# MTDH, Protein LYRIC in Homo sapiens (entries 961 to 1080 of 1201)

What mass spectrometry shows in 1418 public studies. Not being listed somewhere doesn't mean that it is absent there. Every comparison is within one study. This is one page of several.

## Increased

* dBET6-resistant vs parental, in human A1847 ovarian cancer cells: 1.8x (n=4)
* ulcerative colitis affected area vs control, in ascending colon biopsies from pediatric patients: 2.3x (n=30)
* EBV infection (7 days) vs uninfected, in primary B cells isolated from human peripheral blood and cultured: 1.5x (n=3)
* EBV infection (14 days) vs uninfected, in primary B cells isolated from human peripheral blood and cultured: 1.7x (n=3)
* EBV infection (28 days) vs uninfected, in primary B cells isolated from human peripheral blood and cultured: 2x (n=3)
* day 25 vs day 0 of differentiation, in human cerebral organoids derived from stem cells: 1.4x (n=4)
* doxycycline-induced anti-PRSS35 shRNA vs anti-PRSS35 shRNA without doxycycline (DMSO), in extracellular matrix purified from cultured human dermal fibroblasts with inducible shRNA, treated with sorbitol: 1.8x (n=3)
* 5 µM FRB44 vs untreated, in patient-derived GNS166 glioma stem cells cultured as adherent neural stem cell cultures: 1.6x (n=4)
* 5 µM FRB56 vs untreated, in patient-derived GNS166 glioma stem cells cultured as adherent neural stem cell cultures: 1.6x (n=4)
* ADAM12S overexpression vs ZsGreen control, in human H1688 small cell lung cancer cells stably expressing ZsGreen: 1.6x (n=3)
* day 12 of HC3X differentiation vs day 0 undifferentiated, in human induced pluripotent stem cells undergoing hepatogenic differentiation: 1.6x (n=4)
* day 20 of HC3X differentiation vs day 0 undifferentiated, in human induced pluripotent stem cells undergoing hepatogenic differentiation: 1.7x (n=4)
* 50 µM mitragynine (24 h) vs DMSO vehicle, in human HT-29 colorectal adenocarcinoma cells: 2x (n=5)
* Ngn2-induced neurons (18 days) vs hiPSCs, in human hiPSC-derived Ngn2-induced neurons vs human hiPSCs: 4.9x (n=2)
* aneurysm tissue without thrombus vs control aorta, in infrarenal abdominal aorta tissue from human adults: 1.7x (n=5)
* iPSC-derived endothelial cells (day 21) vs undifferentiated iPSCs, in human iPSC-derived endothelial cells vs human induced pluripotent stem cells: 3.5x (n=3)
* passage 0 vs day 17 of differentiation, in human induced pluripotent stem cells differentiated into keratinocytes in culture: 1.6x (n=5)
* day 7 of neuronal differentiation vs undifferentiated iPSCs, in human KOLF2.1J iPSCs differentiated into neurons in culture: 2x (n=5)
* day 10 of neuronal differentiation vs undifferentiated iPSCs, in human KOLF2.1J iPSCs differentiated into neurons in culture: 1.8x (n=5)
* day 14 of neuronal differentiation vs undifferentiated iPSCs, in human KOLF2.1J iPSCs differentiated into neurons in culture: 1.7x (n=5)
* day 21 of neuronal differentiation vs undifferentiated iPSCs, in human KOLF2.1J iPSCs differentiated into neurons in culture: 1.9x (n=5)
* day 28 of neuronal differentiation vs undifferentiated iPSCs, in human KOLF2.1J iPSCs differentiated into neurons in culture: 2x (n=5)
* day 5 vs day 0 of doxycycline-induced NGN3 differentiation, in human NGN3-inducible iPSC-derived neurons (NGN3m line) differentiated in culture: 1.7x (n=3)
* day 4 of differentiation vs day 0 iPSCs, in human Ff-I01 iPSCs differentiated into hepatocyte-like cells in 2D culture: 2.3x (n=2)
* day 7 of differentiation vs day 0 iPSCs, in human Ff-I01 iPSCs differentiated into hepatocyte-like cells in 2D culture: 2.3x (n=3)
* day 9 of differentiation vs day 0 iPSCs, in human Ff-I01 iPSCs differentiated into hepatocyte-like cells in 2D culture: 1.6x (n=3)
* day 11 of differentiation vs day 0 iPSCs, in human Ff-I01 iPSCs differentiated into hepatocyte-like cells in 2D culture: 2.1x (n=3); this study has 3 more such comparisons
* 10-fold excess cysteine vs complete medium (24 h), in human K562 cells: 1.6x (n=4)
* lung adenocarcinoma vs matched adjacent normal lung, in surgically resected lung tissue from lung adenocarcinoma patients: 3.6x (n=22)
* TGF-β1 (10 days) vs untreated, in human MCF10A cells: 1.3x (n=2)
* palbociclib (7 days) vs DMSO, in serum-containing medium, in human MDA-MB-231 breast cancer cells: 1.3x (n=2)
* palbociclib (7 days) vs DMSO, in serum-free culture medium of human MDA-MB-231 breast cancer cells: 1.4x (n=3)
* E14 (1 µM, 18 h) vs DMSO, in human MM.1S multiple myeloma cells: 2.6x (n=4)
* day 59 duct-like organoids vs day 13 pancreatic progenitors, in pancreatic cells differentiated in vitro from human embryonic stem cell line HUES8: 1.3x (n=3)
* retinoic acid (7 days) vs vehicle, in human SH-SY5Y neuroblastoma cells: 1.7x (n=3)
* retinoic acid in 10% FBS for 6 days vs undifferentiated, in human SH-SY5Y neuroblastoma cells: 2.7x (n=3)
* retinoic acid then retinoic acid plus TPA in 10% FBS for 6 days vs undifferentiated, in human SH-SY5Y neuroblastoma cells: 2.2x (n=3)
* retinoic acid in 3% FBS for 6 days vs undifferentiated, in human SH-SY5Y neuroblastoma cells: 2.2x (n=3)
* synovial sarcoma vs undifferentiated pleomorphic sarcoma, in formalin-fixed paraffin-embedded soft tissue sarcoma tumours from patients: 1.6x (n=8)

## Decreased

* actinomycin D + nutlin-3a vs untreated, in human A549 lung carcinoma cells (lysate): 3.4x (n=3)
* paraquat (100 µM, 24 h) vs untreated, in primary human brain microvascular endothelial cells: 4.8x (n=3)
* SARS-CoV-2 infection (24 h) vs mock, in human Calu-3 cells: 1.3x (n=3)
* FBL knockdown vs scrambled control, 48 h, in cultured human cells: 1.3x (n=3)
* FBL knockdown vs scrambled control, 96 h, in cultured human cells: 1.7x (n=3)
* 60 days of differentiation vs undifferentiated stem cells, in human neocortex-derived neuroepithelial stem cell cultures: 2.7x (n=3)
* IFNα2a vs untreated, in USP18 knockout, in human HAP1 cells: 1.5x (n=3)
* heat shock vs control, in crude chromatin fraction of human HEK293 cells: 1.5x (n=3)
* BI03058451 (1 µM, 24 h) vs DMSO, in human HEK293 cells: 2.5x (n=3)
* cycloheximide (100 µg/ml, 24 h) vs DMSO, in human HEK293 cells: 2.4x (n=3)
* CC-885 (1 µM, 24 h) vs DMSO, in human HEK293 cells: 2.3x (n=3)
* cysteine-free medium vs complete medium (24 h), in human HEK293T cells: 1.5x (n=4)
* MG132 vs DMSO in cysteine-free medium, in human HEK293T cells: 1.5x (n=4)
* HNF4A DNA-binding domain deletion vs wild type, at day 9, in hepatic progenitor cells (day 9 of differentiation) derived from human embryonic stem cells: 1.8x (n=4)
* day 7 vs day 0 of differentiation, in human imBMEP-A immortalized bone marrow erythroid progenitor cells: 3.3x (n=8)
* day 1 vs day 0 of neuronal differentiation, in H9 human embryonic stem cells differentiating into induced neurons by NGN2 induction: 1.3x (n=2)
* day 2 vs day 0 of neuronal differentiation, in H9 human embryonic stem cells differentiating into induced neurons by NGN2 induction: 1.5x (n=2)
* day 4 vs day 0 of neuronal differentiation, in H9 human embryonic stem cells differentiating into induced neurons by NGN2 induction: 1.3x (n=2)
* day 8 vs day 0 of neuronal differentiation, in H9 human embryonic stem cells differentiating into induced neurons by NGN2 induction: 2.5x (n=2); this study has 2 more such comparisons
* iPSC 201B7 vs parental dermal fibroblasts, in human induced pluripotent stem cells 201B7 vs human dermal fibroblasts HDF1388 in culture: 3.2x (n=3)
* chronic BRAF-inhibitor resistant vs parental, both DMSO-treated, in human K029A melanoma cells: 1.9x (n=3)
* day 34 vs day 22 of differentiation, in kidney organoids differentiated from human induced pluripotent stem cells: 1.5x (n=3)
* severe alcohol-related hepatitis vs healthy liver, in RIPA-soluble protein fraction of human liver tissue: 1.7x (n=11)
* severe alcohol-related hepatitis vs alcohol-related cirrhosis, in RIPA-soluble protein fraction of human liver tissue: 1.6x (n=12)
* miR-200c knockout vs wild type, both treated with 5 µM doxorubicin for 6 h, in human MCF7 breast cancer cells: 1.6x (n=3)
* M2c (M-CSF, then IL-10) vs M1 (GM-CSF, then LPS and IFN-γ), in primary human monocyte-derived macrophages differentiated in vitro from blood CD14+ monocytes: 3x (n=4)
* 5 uM brequinar (7 days) vs DMSO, in human PaTu-8902 pancreatic cancer cells: 1.6x (n=3)
* day 18 vs day 0 of neuronal induction, 3D culture, in human ReNcell neural stem cells differentiated into neurons: 1.6x (n=2)
* heterozygous USP7 knockout vs wild type, differentiated, in human SH-SY5Y neuroblastoma cells: 1.6x (n=3)
* 2 days after wounding vs 1 day after wounding, in full-thickness skin biopsies from leg wounds of healthy older adults: 1.6x (n=14)
* 7 days after wounding vs 1 day after wounding, in full-thickness skin biopsies from leg wounds of healthy older adults: 1.6x (n=14)
* periprosthetic joint infection vs non-infectious arthroplasty failure, in sonicate fluid from arthroplasty components removed at revision surgery from people: 2.6x (n=24)
* MVA infection (12 h) vs mock-infected (12 h), in PMA-differentiated human THP-1 macrophages: 1.4x (n=2)
* MVA infection with cytosine arabinoside (12 h) vs mock-infected (12 h), in PMA-differentiated human THP-1 macrophages: 1.4x (n=2)
* DON vs untreated, in human U937 promonocytic cells: 1.6x (n=3)
* DON plus prostratin vs untreated, in human U937 promonocytic cells: 1.6x (n=3)

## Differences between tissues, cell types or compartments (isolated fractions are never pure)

* late vs early endosomes, infected without amphotericin B, in Homo sapiens A549 cells: 1.6x lower (n=3)
* heparin cation exchange peak vs protein extract, in guanidine-HCl extracts of thoracic aortic aneurysm tissue from patients: 10x higher (n=4)
* nucleus vs cytosol, resting cells, in Homo sapiens CD4+ T cells: 4.9x higher (n=3)
* nucleus vs cytoplasm in mock-infected cells, in Homo sapiens cultured cells: 2.2x higher (n=4)
* cultured fibroblasts vs cultured keratinocytes, in Homo sapiens: 2.6x lower (n=5)
* fibroblasts vs embryonic stem cells, in Homo sapiens: 2.6x higher (n=3)
* fibroblastic foci vs IPF alveoli, in laser-capture microdissected formalin-fixed lung tissue from humans: 2.4x higher (n=12)
* fibroblasts vs iPSCs, in Homo sapiens: 2.7x higher (n=3)
* foreskin fibroblasts vs H9 embryonic stem cells, in Homo sapiens: 2.2x higher (n=3)
* foreskin fibroblasts vs HS980 embryonic stem cells, in Homo sapiens: 2.4x higher (n=3)
* nuclear vs cytoplasmic fraction, mock-infected, in Homo sapiens foreskin fibroblasts: 2.1x lower (n=3)
* tumor cell regions vs cancer-associated fibroblast regions, in Homo sapiens: 1.9x higher (n=3)
* plasma membrane vs crude membrane in HBMEC/ciB cells, in Homo sapiens HBMEC/ciB cells: 1.7x lower (n=3)
* plasma membrane vs crude membrane in hCMEC/D3 cells, in Homo sapiens hCMEC/D3 cells: 2x lower (n=3)
* microsomes vs cell lysate, in human HEK293T cells expressing cleavable epitope-tagged REEP5: 2.4x higher (n=3)
* microsomes vs cell lysate, in human HEK293T cells expressing cleavable epitope-tagged SEC61b: 2.1x higher (n=3)
* hepatic stellate cells vs hepatocytes, in Homo sapiens: 3x lower (n=3)
* HT-29 cells vs iPSCs, in Homo sapiens: 1.8x higher (n=3)
* HUVECs vs iPSCs, in Homo sapiens: 4.1x higher (n=3)
* neurites vs somata, wild-type ZNF804A, in Homo sapiens iPSC-derived cortical neurons: 2.1x lower (n=5)
* KURAMOCHI vs OVSAHO cells, in Homo sapiens: 2.9x higher (n=6)
* KURAMOCHI vs NIHOVCAR3 cells, in Homo sapiens: 2.2x higher (n=6)
* KURAMOCHI vs CAOV3 cells, in Homo sapiens: 1.8x higher (n=6)
* liver sinusoidal endothelial cells vs hepatocytes, in Homo sapiens: 5.6x lower (n=3)
* MCF-7 vs HEK293 cells, in Homo sapiens: 1.6x higher (n=3)
* MoVes vs small EVs, in extracellular vesicles from human MDA-MB-231 breast cancer cells: 5.6x higher (n=3)
* hSYN1::dTomato+ neurons vs SOX2::EGFP+ progenitors at day 40, in Homo sapiens: 1.3x higher (n=3)
* islets vs exocrine tissue, non-pregnant, in Homo sapiens: 1.6x lower (n=6)
* PC3 vs 22RV1 cells, both vehicle controls in full medium, in Homo sapiens: 1.7x lower (n=2)
* RKO cells vs iPSCs, in Homo sapiens: 3.5x higher (n=3)

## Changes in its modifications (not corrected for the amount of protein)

* K292 GlyGly(K) remnant of ubiquitin and ISG15 conjugation (Q86UE4): ISG15 knockdown vs control, in lipid droplets isolated from oleic acid-treated, Mycobacterium tuberculosis-infected human THP-1 macrophages: quantified only in Control (n=3)
* K504 GlyGly(K) remnant of ubiquitin and ISG15 conjugation (Q86UE4): ISG15 knockdown vs control, in lipid droplets isolated from oleic acid-treated, Mycobacterium tuberculosis-infected human THP-1 macrophages: quantified only in Control (n=3)
* S111 phosphorylation (Q86UE4): orthochromatic stage vs polychromatophilic stage, in FACS-sorted erythroid cells from in vitro differentiation of human CD34+ hematopoietic stem and progenitor cells: 4.3x lower (n=4)
* S111 phosphorylation (Q86UE4): copanlisib plus subasumstat (24 h) vs vehicle control (24 h), in human pancreatic ductal adenocarcinoma cells: 1.6x lower (n=3)
* S111 phosphorylation (Q86UE4): LB-100 (4 µM, 12 h) vs untreated, in human SW-480 colorectal adenocarcinoma cells: quantified only in LB-100 (n=4)
* S146 phosphorylation (Q86UE4): 10% serum (10 min) vs untreated, in human cardiac myocytes (HCM) in culture: 3.4x higher (n=4)
* S146 phosphorylation (Q86UE4): USP7 inhibitor (2 h) vs untreated, in human retinal pigment epithelial cells: 1.4x higher (n=3)
* S146 phosphorylation (Q86UE4): okadaic acid vs untreated, in human retinal pigment epithelial cells: 1.5x higher (n=3)
* S197 phosphorylation (Q86UE4): DYRK1B-SFB overexpression (doxycycline, 36 h) vs DYRK1B control line, in human RPE1 epithelial cells: 3x higher (n=2)
* S219 phosphorylation (Q86UE4): CRP-XL (10 µg/ml, 5 min) vs resting, in washed blood platelets from healthy adult volunteers: 2.5x higher (n=5)
* S251 phosphorylation (Q86UE4): monkeypox virus infection (24 h) vs mock, in human foreskin fibroblast HFF-1 cells: quantified only in MPXV 24 h (n=5)
* S251 phosphorylation (Q86UE4): vvDD-IL2 vaccinia virus infection vs mock, in human PANC-1 pancreatic carcinoma cells: 4.3x higher (n=4)
* S258 phosphorylation (Q86UE4): vvDD-IL2 vaccinia virus infection vs mock, in human PANC-1 pancreatic carcinoma cells: 2.5x higher (n=4)
* S267 phosphorylation (Q86UE4): vvDD-IL2 vaccinia virus infection vs mock, in human PANC-1 pancreatic carcinoma cells: 2.2x higher (n=4)
* S272 phosphorylation (Q86UE4): vvDD-IL2 vaccinia virus infection vs mock, in human PANC-1 pancreatic carcinoma cells: 5.5x higher (n=4)